LOC107050662 (Proteasome 26S subunit, non-ATPase 8) in Gallus gallus [A0A8V0Y2J6]

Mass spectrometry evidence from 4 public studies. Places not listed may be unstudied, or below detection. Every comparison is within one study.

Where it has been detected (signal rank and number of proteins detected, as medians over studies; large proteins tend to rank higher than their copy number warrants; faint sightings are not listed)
brain: rank 410 of 6300 (1 study)
DT40 cells: rank 410 of 4100 (1 study)
liver: rank 770 of 5300 (1 study)
embryonic fibroblasts: rank 880 of 2300 (1 study)

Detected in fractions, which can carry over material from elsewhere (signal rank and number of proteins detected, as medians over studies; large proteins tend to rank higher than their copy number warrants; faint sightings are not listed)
DT40 cells, chromatin: rank 910 of 5700 (1 study)